RNA-binding protein RMD9, mitochondrial (RMD9), Candida albicans [Q5A2V2]

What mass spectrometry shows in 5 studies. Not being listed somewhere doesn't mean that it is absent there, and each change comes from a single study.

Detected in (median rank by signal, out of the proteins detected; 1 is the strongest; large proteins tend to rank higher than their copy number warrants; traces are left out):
- cultured cells | rank 910 of 3600 (3 studies, 890 to 940)
- bone marrow-derived macrophages (Mus musculus with Candida albicans) | rank 2800 of 9300 (1 study)

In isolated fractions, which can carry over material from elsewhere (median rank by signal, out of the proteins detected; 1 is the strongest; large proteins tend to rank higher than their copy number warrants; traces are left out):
- cultured cells, mitochondria | rank 270 of 2000 (1 study)